**2-iminobutanoate/2-iminopropanoate deaminase (RIDA) in Bos taurus [Q3T114]**

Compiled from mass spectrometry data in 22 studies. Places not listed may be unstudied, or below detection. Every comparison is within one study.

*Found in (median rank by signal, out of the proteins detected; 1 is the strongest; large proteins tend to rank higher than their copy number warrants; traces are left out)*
* rumen wall | no. 28 of 560 (1 study)
* liver | no. 34 of 720 (1 study)
* kidney | no. 200 of 5200 (1 study)
* milk somatic cells | no. 190 of 1500 (1 study)
* foodcrust | no. 90 of 230 (1 study)
* vitreous humor | no. 280 of 1200 (1 study)
* arcuate nucleus | no. 780 of 4300 (1 study)
* cerebral cortex | no. 500 of 1200 (1 study)
* testis | no. 950 of 4400 (1 study)
* anterior pituitary | no. 880 of 3800 (1 study)
* 4-6 cell embryo | no. 630 of 1600 (1 study)
* sperm | no. 660 of 1700 (3 studies, 550 to 670)
* 8-12 cell embryo | no. 900 of 1600 (1 study)
* rumen epithelium | no. 1300 of 3000 (1 study)
* blastocyst | no. 1100 of 2200 (2 studies, 830 to 1400)
* embryo | no. 1000 of 1700 (1 study)
* granulosa cells | no. 1600 of 4100 (1 study)
* peripheral blood lymphocytes | no. 1200 of 1900 (1 study)
* myoblasts | no. 3100 of 4800 (1 study)

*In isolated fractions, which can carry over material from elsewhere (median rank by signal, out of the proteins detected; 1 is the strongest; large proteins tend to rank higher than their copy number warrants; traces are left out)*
* lens cortex, soluble fraction | no. 130 of 710 (1 study)
* lens cortex, insoluble fraction | no. 190 of 1200 (1 study)
* vitreous humor, extracellular vesicles | no. 240 of 970 (1 study)
* rod outer segments, membranes | no. 880 of 2900 (1 study)

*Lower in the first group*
* heat inactivation after EV depletion vs no heat inactivation, in small extracellular vesicles isolated by ultracentrifugation from foetal bovine serum: 2.7× (n=3)
* heat inactivation after EV depletion vs heat inactivation before EV depletion, in small extracellular vesicles isolated by ultracentrifugation from foetal bovine serum: 3.9× (n=3)
* pokeweed mitogen (48 h) vs unstimulated, in BNP immune deviant cows, in peripheral blood lymphocytes of cows whose calves had bovine neonatal pancytopenia (immune deviant phenotype): 6.9× (n=2)

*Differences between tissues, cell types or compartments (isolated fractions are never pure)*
* outer cortex region 1 vs outer cortex region 2, in soluble fraction of lens cortex fiber cells from bovine lenses: 1.7× lower (n=4)
* outer cortex region 2 vs inner cortex, in insoluble fraction of lens cortex fiber cells from bovine lenses: 1.9× lower (n=4)